Imidazoleglycerol-phosphate dehydratase (hisB), Pseudomonas putida

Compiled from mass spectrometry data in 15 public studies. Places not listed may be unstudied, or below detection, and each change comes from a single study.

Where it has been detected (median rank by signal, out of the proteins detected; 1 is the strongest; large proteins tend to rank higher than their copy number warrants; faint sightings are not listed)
cultured cells	#770 of 2000 (15 studies, middle half 640 to 840)

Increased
Pseudomonas putida KT2440 CRISPRi strains engineered for isoprenol production | CRISPRi PP_0368+PP_0751+PP_0812 vs control strain | 1.7x (n=3)
Pseudomonas putida KT2440 CRISPRi strains engineered for isoprenol production | CRISPRi PP_0368+PP_0751+PP_4189 vs control strain | 1.9x (n=3)
Pseudomonas putida KT2440 CRISPRi strains engineered for isoprenol production | CRISPRi PP_0368+PP_0812+PP_0814 vs control strain | 1.6x (n=3)
Pseudomonas putida KT2440 CRISPRi strains engineered for isoprenol production | CRISPRi PP_0812+PP_0813+PP_0814 vs control strain | 1.8x (n=3)